Uncharacterized protein (ARVCF), Gallus gallus

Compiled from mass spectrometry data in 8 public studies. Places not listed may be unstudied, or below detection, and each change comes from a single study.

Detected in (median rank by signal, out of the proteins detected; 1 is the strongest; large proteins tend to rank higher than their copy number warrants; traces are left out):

• brain | #1600 of 6300 (1 study)
• DT40 cells | #2300 of 5100 (2 studies, 1700 to 2800)
• midbrain | #2500 of 5800 (1 study)
• liver | #2500 of 5300 (1 study)
• bursa of Fabricius (Gallus gallus with Reticuloendotheliosis virus) | #3100 of 5600 (1 study)
• chondrogenic micromass culture | #3200 of 5900 (1 study)

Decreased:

• day 15 vs day 1 of chondrogenic culture [chondrogenic micromass cultures from chicken embryonic limb bud chondroprogenitor cells]: 3.1x (n=3)

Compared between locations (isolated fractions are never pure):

• migrasomes (collagen) vs cell body [Gallus gallus embryo cells]: 2.6x higher (n=3)
• migrasomes (trypsin) vs cell body [Gallus gallus embryo cells]: 2.4x higher (n=2)